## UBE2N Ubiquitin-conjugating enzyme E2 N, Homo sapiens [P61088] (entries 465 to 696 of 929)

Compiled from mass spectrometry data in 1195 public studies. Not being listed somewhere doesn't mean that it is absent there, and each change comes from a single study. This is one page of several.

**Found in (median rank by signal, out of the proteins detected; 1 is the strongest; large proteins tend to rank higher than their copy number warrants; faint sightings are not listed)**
* peripheral blood AML blasts  no. 790 of 5500 (1 study)
* astrocytes (Homo sapiens with Severe acute respiratory syndrome coronavirus 2)  no. 800 of 5600 (1 study)
* H4 neuroglioma cells  no. 630 of 3500 (1 study)
* tonsil  no. 500 of 2200 (1 study)
* SUM159PT cells  no. 830 of 6000 (4 studies, 240 to 1300)
* myoblasts (Homo sapiens with Zika virus)  no. 620 of 3300 (1 study)
* BT-549 cells  no. 830 of 5900 (4 studies, 420 to 2000)
* NALM-6 cells  no. 980 of 8100 (1 study)
* acute myeloid leukemia cells  no. 710 of 4300 (1 study)
* right atrium  no. 780 of 5200 (2 studies, 610 to 960)
* infrarenal aorta  no. 530 of 2300 (1 study)
* MCF7-TR cells  no. 390 of 1300 (1 study)
* Calu-3 cells  no. 940 of 7400 (2 studies, 330 to 1600)
* SUIT-2 cells  no. 550 of 2500 (1 study)
* naive pluripotent stem cells  no. 720 of 4300 (1 study)
* thrombus  no. 530 of 2300 (1 study)
* SK-MEL-28 cells  no. 930 of 7000 (2 studies, 710 to 1200)
* CHLA-266 cells  no. 580 of 2700 (1 study)
* Caco-2 cells (Homo sapiens with Severe acute respiratory syndrome coronavirus 2)  no. 800 of 5100 (4 studies, 440 to 1500)
* prefrontal cortex  no. 450 of 1600 (3 studies, 260 to 900)
* cartilage chondrocytes  no. 620 of 3100 (1 study)
* BT-474 cells  no. 860 of 5800 (4 studies, 210 to 1700)
* pancreatic tumor epithelium  no. 630 of 3200 (1 study)
* myoblasts  no. 650 of 3400 (1 study)
* cortical organoids  no. 720 of 4100 (4 studies, 200 to 1600)
* bronchoalveolar lavage fluid  no. 640 of 3200 (2 studies, 330 to 950)
* drain fluid  no. 440 of 1500 (1 study)
* Tig120 fibroblasts  no. 670 of 3500 (1 study)
* mesangial cells  no. 940 of 6800 (1 study)
* small airway  no. 580 of 2600 (1 study)
* seminal vesicle  no. 490 of 1800 (1 study)
* colon mucosa  no. 700 of 3700 (4 studies, 480 to 780)
* pancreatic cancer cell lines  no. 680 of 3500 (1 study)
* MDA-MB-468 cells  no. 870 of 5600 (5 studies, 580 to 1500)
* glioma stem cells  no. 980 of 7000 (3 studies, 260 to 2400)
* MRC-5 cells (Homo sapiens with Simian adenovirus Y25 with Severe acute respiratory syndrome coronavirus 2)  no. 890 of 5900 (1 study)
* monocyte-derived macrophages  no. 720 of 3900 (8 studies, middle half 380 to 1000)
* premotor cortex  no. 710 of 3700 (1 study)
* Huh7 cells (Homo sapiens with SARS coronavirus)  no. 940 of 6500 (1 study)
* bone marrow reticulocytes  no. 490 of 1700 (1 study)
* 1BR3-hTERT cells  no. 1000 of 7400 (1 study)
* Caki-1 cells  no. 490 of 1700 (2 studies, 400 to 580)
* HFF-1 cells  no. 750 of 4000 (3 studies, 450 to 910)
* kidney tubules  no. 840 of 5000 (1 study)
* KM12 cells  no. 970 of 6700 (1 study)
* KBM-7 cells  no. 1000 of 7500 (1 study)
* Huh1 cells  no. 920 of 5900 (2 studies, 170 to 1700)
* bone marrow plasma cells  no. 750 of 3900 (1 study)
* HaCaT cells  no. 640 of 2800 (6 studies, 360 to 1000)
* HFFF-TERT fibroblasts (Homo sapiens with Human betaherpesvirus 5)  no. 1000 of 7000 (2 studies, 680 to 1300)
* tumor  no. 950 of 6200 (1 study)
* dental plaque (microbial community with Homo sapiens)  no. 600 of 2500 (1 study)
* OKF6/TERT1 cells  no. 780 of 4100 (1 study)
* SNU-C5 cells (Homo sapiens with Escherichia coli)  no. 1200 of 9100 (1 study)
* mitral valve  no. 660 of 3000 (1 study)
* glomerulus  no. 500 of 1700 (4 studies, 420 to 1000)
* bile duct  no. 640 of 2800 (2 studies, 350 to 930)
* osteoblasts  no. 1000 of 7100 (1 study)
* ocular surface  no. 490 of 1600 (1 study)
* induced hepatocytes  no. 940 of 5900 (1 study)
* tear fluid and conjunctival cells  no. 410 of 1100 (1 study)
* carotid atherosclerotic plaque  no. 680 of 3000 (2 studies)
* mural thrombus  no. 510 of 1700 (1 study)
* 92-1 cells  no. 670 of 2900 (1 study)
* UM-UC-3 cells  no. 800 of 4100 (2 studies, 620 to 970)
* lung tumor  no. 940 of 5700 (4 studies, 440 to 1300)
* HEK293T cells (Homo sapiens with Severe acute respiratory syndrome coronavirus 2)  no. 900 of 5200 (1 study)
* dermal interstitial fluid  no. 450 of 1300 (1 study)
* vertebral bone  no. 240 of 360 (1 study)
* honeycomb cyst airway  no. 750 of 3500 (1 study)
* RERF-LC-KJ cells  no. 720 of 3300 (1 study)
* BT-20 cells  no. 990 of 6000 (2 studies, 250 to 1700)
* adrenal medulla  no. 630 of 2400 (1 study)
* SW480 and SW620 cells  no. 770 of 3700 (1 study)
* bile  no. 570 of 2000 (2 studies, 520 to 620)
* SNU-C5 cells  no. 1100 of 8000 (1 study)
* gastric tumor stroma  no. 510 of 1500 (1 study)
* MEL202 R625G-DEG cells  no. 1100 of 7900 (1 study)
* fibroblastic foci  no. 670 of 2700 (1 study)
* Ewing sarcoma xenograft tumors (Homo sapiens with Mus musculus)  no. 970 of 5600 (1 study)
* cardiac microtissue  no. 750 of 3300 (1 study)
* liver  no. 900 of 4700 (17 studies, middle half 640 to 960)
* skeletal muscle fibers  no. 580 of 2000 (4 studies, 100 to 1300)
* Huh7 cells (Homo sapiens with Severe acute respiratory syndrome coronavirus 2)  no. 1100 of 7600 (1 study)
* osteosarcoma cells  no. 1100 of 7100 (1 study)
* HEK293T cells (Homo sapiens with Human immunodeficiency virus 1)  no. 400 of 890 (1 study)
* pelvis bone marrow  no. 980 of 5500 (1 study)
* glioblastoma stem cells  no. 780 of 3400 (1 study)
* uterine fluid  no. 660 of 2400 (1 study)
* HepaRG cells  no. 630 of 2200 (3 studies, 610 to 640)
* A673 cells  no. 1000 of 5900 (2 studies, 780 to 1300)
* hepatocytes  no. 840 of 3800 (6 studies, 550 to 1700)
* Ishikawa cells  no. 1100 of 6800 (1 study)
* astrocytes (Homo sapiens with Human immunodeficiency virus 1 with Severe acute respiratory syndrome coronavirus 2)  no. 1000 of 5600 (1 study)
* NUGC-4 cells  no. 660 of 2300 (1 study)
* occipital artery  no. 900 of 4200 (1 study)
* Capan-2 cells  no. 840 of 3700 (2 studies, 530 to 1200)
* heart  no. 730 of 2800 (5 studies, 320 to 790)
* BxPC-3 cells  no. 680 of 2400 (1 study)
* K029A cells  no. 1100 of 6600 (1 study)
* oocytes  no. 610 of 1900 (1 study)
* Huh7 cells (Homo sapiens with Poliovirus)  no. 590 of 1800 (1 study)
* UPMM3 cells  no. 800 of 3200 (1 study)
* placenta barrier model  no. 1200 of 7000 (1 study)
* thyroid  no. 630 of 1900 (3 studies, 610 to 810)
* temporal artery  no. 920 of 4200 (1 study)
* HaCaT cells (Homo sapiens with Human alphaherpesvirus 1)  no. 1100 of 5800 (1 study)
* choroid plexus organoids  no. 1100 of 6300 (1 study)
* epidermis  no. 680 of 2200 (2 studies, 380 to 970)
* muscle-tendon tissue  no. 780 of 3000 (1 study)
* ARPE-19 cells  no. 1200 of 6600 (2 studies, 270 to 2100)
* lymphoblastoid cells  no. 860 of 3600 (2 studies, 640 to 1100)
* carotid artery  no. 670 of 2200 (1 study)
* fibroblasts  no. 1200 of 6800 (5 studies, 520 to 1800)
* dental pulp  no. 430 of 870 (1 study)
* giant cell tumor of bone cells  no. 1200 of 7000 (1 study)
* hepatic stellate cells  no. 1200 of 6400 (1 study)
* UPMD2 cells  no. 830 of 3200 (1 study)
* cultured breast cell line  no. 1200 of 6900 (1 study)
* meibomian gland carcinoma cells  no. 910 of 3800 (1 study)
* hepatocyte spheroids  no. 870 of 3400 (2 studies, 770 to 960)
* iPSC-derived astrocytes  no. 1200 of 6900 (3 studies, 500 to 2200)
* MKN45 cells  no. 740 of 2400 (1 study)
* kidney tubular epithelial cells  no. 1400 of 9200 (1 study)
* SK-BR-3 cells  no. 1100 of 5700 (2 studies, 810 to 1500)
* wound fluid  no. 420 of 750 (1 study)
* UPMM2 cells  no. 830 of 3000 (1 study)
* OV231 cells  no. 1300 of 7200 (1 study)
* MCF7 and T47D cells  no. 1300 of 7400 (1 study)
* C-33 A cells  no. 570 of 1400 (1 study)
* PEO1 cells  no. 1200 of 6300 (1 study)
* SK-N-SH cells (Homo sapiens with Severe acute respiratory syndrome coronavirus 2)  no. 1000 of 4600 (1 study)
* follicular fluid  no. 480 of 980 (1 study)
* AMO-1 cells  no. 980 of 3900 (2 studies, 440 to 1500)
* olfactory bulb  no. 900 of 3300 (1 study)
* epithelium overlying fibroblastic foci  no. 780 of 2500 (1 study)
* iPSC-derived cortical neurons  no. 1200 of 5500 (2 studies, 190 to 2100)
* alveoli  no. 590 of 1400 (1 study)
* LNCaP-abl cells  no. 680 of 1900 (1 study)
* epiretinal membrane  no. 540 of 1200 (1 study)
* BT12 cells  no. 770 of 2400 (1 study)
* intermediate monocytes  no. 1000 of 4100 (1 study)
* iPSC-derived neural cells  no. 1400 of 8300 (1 study)
* skull bone marrow  no. 1000 of 4300 (1 study)
* 3D intestinal model  no. 520 of 1100 (1 study)
* 3D intestinal model (Homo sapiens with Entamoeba histolytica)  no. 560 of 1200 (1 study)
* MDA-MB-231-LM2 cells  no. 1200 of 5600 (1 study)
* iPSC-derived neuronal cells  no. 1400 of 7600 (1 study)
* gingival crevicular fluid  no. 490 of 880 (1 study)
* Hs 578T cells  no. 1300 of 5600 (2 studies, 800 to 1700)
* kidney cortex  no. 1300 of 6200 (1 study)
* epithelial cells  no. 900 of 2900 (1 study)
* adipocytes  no. 1000 of 3700 (2 studies, 330 to 1700)
* luminal progenitor cells  no. 1300 of 5800 (1 study)
* gingiva  no. 650 of 1400 (1 study)
* Huh7 cells (Homo sapiens with Dengue virus)  no. 740 of 1800 (1 study)
* HEK293T cells (Homo sapiens with Human immunodeficiency virus 2)  no. 500 of 820 (1 study)
* saliva  no. 520 of 910 (4 studies, 450 to 630)
* ovarian clear cell carcinoma cells  no. 1400 of 6100 (1 study)
* anus  no. 880 of 2600 (1 study)
* ovarian carcinoma  no. 1200 of 4400 (1 study)
* BJ fibroblasts  no. 880 of 2500 (1 study)
* SUIT-2.028 cells  no. 740 of 1700 (1 study)
* endothelial cells  no. 910 of 2700 (2 studies, 530 to 1300)
* endometrium  no. 1100 of 4000 (1 study)
* exocrine pancreas parenchyma  no. 900 of 2500 (1 study)
* sperm  no. 930 of 2600 (5 studies, 250 to 1200)
* ABC-1 cells  no. 1100 of 3300 (1 study)
* olfactory mucosa  no. 1100 of 3300 (1 study)
* pancreatic stroma  no. 830 of 2000 (1 study)
* D283 Med cells  no. 1800 of 9600 (1 study)
* amniotic fluid  no. 790 of 1700 (2 studies, 650 to 930)
* vertebra bone marrow  no. 1400 of 5400 (1 study)
* uterosacral ligament  no. 560 of 870 (1 study)
* NLF cells  no. 1100 of 3600 (1 study)
* A549 cells (Homo sapiens with Human adenovirus C serotype 5)  no. 1400 of 5600 (1 study)
* urothelial tumor cells  no. 1200 of 3700 (1 study)
* intestine  no. 980 of 2600 (1 study)
* RKO cells  no. 1400 of 5200 (3 studies, 130 to 1900)
* nasal mucosa  no. 1200 of 4000 (1 study)
* internal thoracic artery endothelial cells  no. 1100 of 3000 (1 study)
* DAOY cells  no. 1500 of 5900 (2 studies, 150 to 2900)
* SiHa cells  no. 760 of 1400 (1 study)
* synovial membrane  no. 1700 of 7000 (1 study)
* sonicate fluid  no. 1100 of 2700 (1 study)
* intestinal organoids  no. 700 of 1200 (2 studies, 360 to 1000)
* Huh7 cells (Homo sapiens with MERS coronavirus)  no. 1700 of 6900 (1 study)
* OMM2.3 cells  no. 1200 of 3300 (1 study)
* LM2 cells  no. 1800 of 7400 (1 study)
* HSC-6 cells  no. 1200 of 3200 (1 study)
* tubulointerstitium  no. 750 of 1300 (1 study)
* placental villi  no. 1200 of 3200 (1 study)
* placental villi (Homo sapiens with Zika virus)  no. 1200 of 3200 (1 study)
* bladder cancer cell lines  no. 1500 of 4900 (1 study)
* OCI cells  no. 1100 of 2900 (1 study)
* fibroblasts (Homo sapiens with Human betaherpesvirus 5)  no. 1800 of 6900 (1 study)
* left ventricle myocardium  no. 930 of 1800 (2 studies, 200 to 1700)
* proximal tubular epithelial cells  no. 1800 of 6400 (1 study)
* gastric tumor tissue  no. 860 of 1500 (1 study)
* urothelial tumoroids  no. 1400 of 3800 (1 study)
* C-28/I2 cells  no. 1400 of 3800 (1 study)
* mesenchymal stem cells  no. 1900 of 7200 (2 studies, 880 to 3000)
* thoracic aorta  no. 1900 of 6800 (1 study)
* meningioma  no. 750 of 1100 (1 study)
* HCA2 fibroblasts  no. 1000 of 2000 (1 study)
* BPH1 cells  no. 920 of 1600 (1 study)
* pancreatic cancer cells  no. 1800 of 6300 (3 studies, 930 to 2000)
* OE33 cells  no. 1600 of 4600 (2 studies, 980 to 2200)
* RD cells (Homo sapiens with Enterovirus A71)  no. 1200 of 2600 (1 study)
* VM-Cub-1 cells  no. 1200 of 2400 (1 study)
* RC-K8 cells  no. 2100 of 7800 (1 study)
* aqueous humor  no. 950 of 1500 (2 studies, 610 to 1300)
* SCC-25 cells  no. 1400 of 3300 (1 study)
* heart left ventricle  no. 1400 of 3100 (3 studies, 390 to 1600)
* NBL-S cells  no. 1600 of 3900 (1 study)
* lymph node  no. 1200 of 2000 (1 study)
* urine  no. 1300 of 2300 (2 studies, 1200 to 1300)
* SGBS preadipocytes  no. 1400 of 2600 (1 study)
* Patu-T cells  no. 1500 of 2800 (1 study)
* CHME3 cells  no. 1800 of 3800 (1 study)
* craniopharyngioma  no. 1700 of 3600 (1 study)
* SW1710 cells  no. 1500 of 2500 (1 study)
* midbrain organoids  no. 2300 of 6300 (1 study)
* bronchial epithelial cells  no. 1800 of 3700 (1 study)
* cervical squamous cell carcinoma cells  no. 2400 of 6300 (1 study)
* iris  no. 1600 of 2800 (1 study)
* HCCLM3 cells  no. 2300 of 5800 (1 study)
* pleura  no. 2300 of 5500 (1 study)
* metastatic pancreatic ductal adenocarcinoma tumor  no. 2700 of 7000 (1 study)
* SF188 cells  no. 1700 of 2800 (1 study)
* skeletal muscle myotubes  no. 2000 of 3300 (1 study)
* N/TERT-1 keratinocytes  no. 3100 of 6900 (1 study)